Rattus norvegicus Matn1 Matrilin-1

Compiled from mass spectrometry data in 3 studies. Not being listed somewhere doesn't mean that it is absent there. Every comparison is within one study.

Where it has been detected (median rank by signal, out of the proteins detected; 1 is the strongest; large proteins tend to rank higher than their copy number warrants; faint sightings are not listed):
  RCS cells [rank 170 of 3400 (1 study)]
  glomerulus [rank 2400 of 6200 (1 study)]

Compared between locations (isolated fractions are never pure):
  defect callus with scaffold vs contralateral bone, diabetic rats, 42 days — femoral bone tissue of rats — 2.8× lower (n=4)
  defect callus with scaffold vs contralateral bone, non-diabetic rats, 21 days — femoral bone tissue of rats — 1.5× lower (n=4)
  defect callus with scaffold vs contralateral bone, diabetic rats, 21 days — femoral bone tissue of rats — 1.4× lower (n=4)
  tubules vs glomeruli, after ex vivo perifusion — Rattus norvegicus — 150× lower (n=3)